Title: Ubiquitin carboxyl-terminal hydrolase (CG12082) in Drosophila melanogaster

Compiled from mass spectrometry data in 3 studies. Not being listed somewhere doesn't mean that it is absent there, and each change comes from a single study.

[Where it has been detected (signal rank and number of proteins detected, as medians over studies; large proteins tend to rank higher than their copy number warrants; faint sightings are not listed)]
  whole body — #600 of 3100 (1 study)
  male accessory gland — #1000 of 1500 (1 study)

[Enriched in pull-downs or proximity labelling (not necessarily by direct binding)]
  anti-FLAG pull-downs from Drosophila melanogaster S2 cells; Flag-Blanks pull-down vs untagged parental cells: quantified only in Flag-Blanks (n=3)